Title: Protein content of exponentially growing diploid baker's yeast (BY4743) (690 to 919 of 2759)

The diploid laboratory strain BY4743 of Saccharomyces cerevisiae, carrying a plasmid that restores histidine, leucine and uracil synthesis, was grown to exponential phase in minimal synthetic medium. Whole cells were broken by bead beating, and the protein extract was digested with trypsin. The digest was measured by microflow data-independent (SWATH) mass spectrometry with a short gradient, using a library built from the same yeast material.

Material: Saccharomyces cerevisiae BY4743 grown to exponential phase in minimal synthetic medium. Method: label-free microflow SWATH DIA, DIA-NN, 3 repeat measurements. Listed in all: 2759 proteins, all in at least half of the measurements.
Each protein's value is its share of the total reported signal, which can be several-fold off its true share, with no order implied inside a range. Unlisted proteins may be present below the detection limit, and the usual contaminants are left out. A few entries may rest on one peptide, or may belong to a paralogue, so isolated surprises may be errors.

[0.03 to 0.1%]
ATP17 (ATP synthase subunit f, mitochondrial); COX12 (Cytochrome c oxidase subunit 12, mitochondrial); GLO3 (ADP-ribosylation factor GTPase-activating protein GLO3); HSP150 (Cell wall mannoprotein HSP150); IDP3/IDP2 (Isocitrate dehydrogenase [NADP]); MCK1 (Protein kinase MCK1); MET22 (3'(2'),5'-bisphosphate nucleotidase); PMT1 (Dolichyl-phosphate-mannose--protein mannosyltransferase 1); PRE1 (Proteasome subunit beta type-4); RPL14B (Large ribosomal subunit protein eL14B); SEC63 (Protein translocation protein SEC63); SFA1 (S-(hydroxymethyl)glutathione dehydrogenase); VAC8 (Vacuolar protein 8).

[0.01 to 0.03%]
ABP140 (tRNA(Thr) (cytosine(32)-N(3))-methyltransferase); ACH1 (Acetyl-CoA hydrolase); AIM2 (Protein AIM2); AIM9 (Altered inheritance of mitochondria protein 9, mitochondrial); ALD5 (Aldehyde dehydrogenase 5, mitochondrial); ALO1 (D-arabinono-1,4-lactone oxidase); ALT1 (Alanine aminotransferase, mitochondrial); AMS1 (Alpha-mannosidase); APT1 (Adenine phosphoribosyltransferase 1); ARC35 (Actin-related protein 2/3 complex subunit 2); ARC40 (Actin-related protein 2/3 complex subunit 1); ARO3 (Phospho-2-dehydro-3-deoxyheptonate aldolase, phenylalanine-inhibited); ARO7 (Chorismate mutase); ARX1 (Probable metalloprotease ARX1); ASP1 (L-asparaginase 1); BIO2 (Biotin synthase, mitochondrial); BIO3 (Adenosylmethionine-8-amino-7-oxononanoate aminotransferase); CAJ1 (Protein CAJ1); CDC10 (Cell division control protein 10); CDC12 (Cell division control protein 12); CDC28 (Cyclin-dependent kinase 1); CDC42 (Cell division control protein 42); CIR1 (Probable electron transfer flavoprotein subunit beta); CKI1 (Choline kinase); CNB1 (Calcineurin subunit B); COX9 (Cytochrome c oxidase subunit 9, mitochondrial); CPA1 (Carbamoyl phosphate synthase arginine-specific small chain).
CRP1 (Cruciform DNA-recognizing protein 1); CSR1 (Phosphatidylinositol transfer protein CSR1); CUB1 (Cu(2+) suppressing and bleomycin sensitive protein 1); CUE5 (Ubiquitin-binding protein CUE5); DAL7 (Malate synthase 2); DBP3 (ATP-dependent RNA helicase DBP3); DCP2 (m7GpppN-mRNA hydrolase); DCS2 (Inactive diphosphatase DCS2); DEF1 (RNA polymerase II degradation factor 1); DLD1 (D-lactate dehydrogenase [cytochrome] 1, mitochondrial); DLD2 (D-2-hydroxyglutarate--pyruvate transhydrogenase DLD2); DNM1 (Dynamin-related protein DNM1); DOA1 (Protein DOA1); DOG1/DOG2 (2-deoxyglucose-6-phosphate phosphatase 1); DST1 (Transcription elongation factor S-II); EMI2 (Putative glucokinase-2); EMP47 (Protein EMP47); END3 (Actin cytoskeleton-regulatory complex protein END3); ENT3 (Epsin-3); ERG1 (Squalene epoxidase ERG1); ERG11 (Lanosterol 14-alpha demethylase CYP51); ERV29 (ER-derived vesicles protein ERV29); EXG2 (Glucan 1,3-beta-glucosidase 2); FCY1 (Cytosine deaminase); FMP32 (Protein FMP32, mitochondrial); FOL2 (GTP cyclohydrolase 1); FPR2 (Peptidyl-prolyl cis-trans isomerase FPR2).
FSH1 (Family of serine hydrolases 1); GAR1 (H/ACA ribonucleoprotein complex subunit GAR1); GCS1 (ADP-ribosylation factor GTPase-activating protein GCS1); GCY1/YPR1 (Glycerol 2-dehydrogenase (NADP(+))); GDA1 (Guanosine-diphosphatase); GDB1 (Glycogen debranching enzyme); GGA2 (ADP-ribosylation factor-binding protein GGA2); GGC1 (Mitochondrial GTP/GDP carrier protein 1); GIM5 (Prefoldin subunit 5); GLO2 (Hydroxyacylglutathione hydrolase, cytoplasmic isozyme); GND2 (6-phosphogluconate dehydrogenase, decarboxylating 2); GPD2 (Glycerol-3-phosphate dehydrogenase [NAD(+)] 2, mitochondrial); GRX3 (Monothiol glutaredoxin-3); GRX5 (Monothiol glutaredoxin-5, mitochondrial); GRX8 (Glutaredoxin-8); GSH1 (Glutamate--cysteine ligase); GSH2 (Glutathione synthetase GSH2); GSY2 (Glycogen [starch] synthase isoform 2); GTT1 (Glutathione S-transferase 1); HEK2 (Heterogeneous nuclear rnp K-like protein 2); HFD1 (Fatty aldehyde dehydrogenase HFD1); HOG1 (Mitogen-activated protein kinase HOG1); HRP1 (Nuclear polyadenylated RNA-binding protein 4); HSP78 (Heat shock protein 78, mitochondrial); HYR1 (Glutathione peroxidase-like peroxiredoxin HYR1); IFA38 (Very-long-chain 3-oxoacyl-CoA reductase); IRC24 (Benzil reductase ((S)-benzoin forming) IRC24).
ISD11 (Protein ISD11); IST2 (Increased sodium tolerance protein 2); KAP95 (Importin subunit beta-1); KRE2 (Glycolipid 2-alpha-mannosyltransferase); KTR1 (Alpha-1,2 mannosyltransferase KTR1); LAP2 (Leucine aminopeptidase 2); MAE1 (NAD-dependent malic enzyme, mitochondrial); MAP2 (Methionine aminopeptidase 2); MCA1 (Metacaspase-1); MGM101 (Mitochondrial genome maintenance protein MGM101); MIS1 (C-1-tetrahydrofolate synthase, mitochondrial); MRI1 (Methylthioribose-1-phosphate isomerase); MRT4 (Ribosome assembly factor MRT4); NAB3 (Nuclear polyadenylated RNA-binding protein 3); NDE1 (External NADH-ubiquinone oxidoreductase 1, mitochondrial); NDI1 (Rotenone-insensitive NADH-ubiquinone oxidoreductase, mitochondrial); NET1 (Nucleolar protein NET1); NHP2 (H/ACA ribonucleoprotein complex subunit NHP2); NHP6B (Non-histone chromosomal protein 6B); NIF3 (NGG1-interacting factor 3); NIP1 (Eukaryotic translation initiation factor 3 subunit C); NIT3 (Omega-amidase NIT3); NOP12 (Nucleolar protein 12); NOP2 (25S rRNA (cytosine(2870)-C(5))-methyltransferase); NSP1 (Nucleoporin NSP1); NUM1 (Nuclear migration protein NUM1); NUP2 (Nucleoporin NUP2).
ODC2 (Mitochondrial 2-oxodicarboxylate carrier 2); OLE1 (Acyl-CoA desaturase 1); OPI3 (Phosphatidyl-N-methylethanolamine N-methyltransferase); OSM1 (Fumarate reductase 2); PCM1 (Phosphoacetylglucosamine mutase); PCS60 (Oxalate--CoA ligase); PDC5 (Pyruvate decarboxylase isozyme 2); PDC6 (Pyruvate decarboxylase isozyme 3); PDR16 (Phosphatidylinositol transfer protein PDR16); PDX3 (Pyridoxamine 5'-phosphate oxidase); PHO13 (4-nitrophenylphosphatase); PLB1 (Lysophospholipase 1); PMR1 (Calcium-transporting ATPase 1); PPH21/PPH22 (Serine/threonine-protein phosphatase PP2A-1 catalytic subunit); PPZ1 (Serine/threonine-protein phosphatase PP-Z1); PRE8 (Proteasome subunit alpha type-2); PRS1 (Ribose-phosphate pyrophosphokinase 1); PRS5 (Ribose-phosphate pyrophosphokinase 5); PTC2 (Protein phosphatase 2C homolog 2); PUP1 (Proteasome subunit beta type-2); PUP3 (Proteasome subunit beta type-3); PUT2 (Delta-1-pyrroline-5-carboxylate dehydrogenase, mitochondrial); PWP1 (Periodic tryptophan protein 1); PYK2 (Pyruvate kinase 2); QNS1 (Glutamine-dependent NAD(+) synthetase); QRI1 (UDP-N-acetylglucosamine pyrophosphorylase); RCK2 (Serine/threonine-protein kinase RCK2).
REE1 (Regulation of enolase protein 1); RHO3 (GTP-binding protein RHO3); RNR1 (Ribonucleoside-diphosphate reductase large chain 1); RPA190 (DNA-directed RNA polymerase I subunit RPA190); RPC10 (DNA-directed RNA polymerases I, II, and III subunit RPABC4); RPC40 (DNA-directed RNA polymerases I and III subunit RPAC1); RPL17B (Large ribosomal subunit protein uL22B); RPL36A (Large ribosomal subunit protein eL36A); RPL42A/RPL42B (Large ribosomal subunit protein eL42A); RPN10 (26S proteasome regulatory subunit RPN10); RPN12 (26S proteasome regulatory subunit RPN12); RPN13 (26S proteasome regulatory subunit RPN13); RPN3 (26S proteasome regulatory subunit RPN3); RPN5 (26S proteasome regulatory subunit RPN5); RPN7 (26S proteasome regulatory subunit RPN7); RPN8 (26S proteasome regulatory subunit RPN8); RPS21B (Small ribosomal subunit protein eS21B); RPS30A/RPS30B (Small ribosomal subunit protein eS30A); RSC8 (Chromatin structure-remodeling complex protein RSC8); SAC1 (Phosphatidylinositol-3-phosphatase SAC1); SCD6 (Protein SCD6); SDH8 (Succinate dehydrogenase assembly factor 4, mitochondrial); SDS22 (Protein phosphatase 1 regulatory subunit SDS22); SEC17 (Alpha-soluble NSF attachment protein); SEC24 (Protein transport protein SEC24); SEC28 (Coatomer subunit epsilon); SEC61 (Protein transport protein SEC61).
SEH1 (Nucleoporin SEH1); SHB17 (Sedoheptulose 1,7-bisphosphatase); SHS1 (Seventh homolog of septin 1); SLA1 (Actin cytoskeleton-regulatory complex protein SLA1); SNF7 (Vacuolar-sorting protein SNF7); SPT16 (FACT complex subunit SPT16); SRP54 (Signal recognition particle subunit SRP54); SSE2 (Heat shock protein homolog SSE2); SSH1 (Sec sixty-one protein homolog); SSO2 (Protein SSO2); STE23 (A-factor-processing enzyme); STE24 (CAAX prenyl protease 1); SVF1 (Ceramide-binding protein SVF1); SYP1 (Suppressor of yeast profilin deletion); TAF14 (Transcription initiation factor TFIID subunit 14); TCB1 (Tricalbin-1); THO1 (Protein THO1); TIF4631 (Eukaryotic initiation factor 4F subunit p150); TIM13 (Mitochondrial import inner membrane translocase subunit TIM13); TIM44 (Mitochondrial import inner membrane translocase subunit TIM44); TIM50 (Mitochondrial import inner membrane translocase subunit TIM50); TIM8 (Mitochondrial import inner membrane translocase subunit TIM8); TMA7 (Translation machinery-associated protein 7); TOS1 (Probable circularly permuted 1,3-beta-glucanase TOS1); TPD3 (Protein phosphatase PP2A regulatory subunit A); TPM2 (Tropomyosin-2); TPS3 (Trehalose synthase complex regulatory subunit TPS3).
TUB3 (Tubulin alpha-3 chain); TUM1 (Thiosulfate sulfurtransferase TUM1); URA4 (Dihydroorotase); URA8 (CTP synthase 2); VMA7 (V-type proton ATPase subunit F); VPS21 (Vacuolar protein sorting-associated protein 21); VTC2 (Vacuolar transporter chaperone complex subunit 2); VTC4 (Vacuolar transporter chaperone complex subunit 4); XPT1 (Xanthine phosphoribosyltransferase 1); YBR053C (Uncharacterized protein YBR053C); YBR056W (Uncharacterized glycosyl hydrolase YBR056W); YET1 (Endoplasmic reticulum transmembrane protein 1); YGL140C (Uncharacterized membrane protein YGL140C); YGR130C (Uncharacterized protein YGR130C); YHB1 (Flavohemoprotein); YHI9 (Uncharacterized isomerase YHI9); YHR138C (Uncharacterized protein YHR138C); YIL108W (Putative zinc metalloproteinase YIL108W); YIR035C (Uncharacterized oxidoreductase YIR035C); YKL033W-A (Probable pseudouridine-5'-phosphatase YKL033W-A); YLR257W (Uncharacterized protein YLR257W); YMR090W (UPF0659 protein YMR090W); YOL057W (Probable dipeptidyl peptidase 3); YPD1 (Phosphorelay intermediate protein YPD1); YPR010C-A (UPF0495 protein YPR010C-A); YPT52 (GTP-binding protein YPT52); YSA1 (ADP-ribose pyrophosphatase).
ZPR1 (Zinc finger chaperone ZPR1).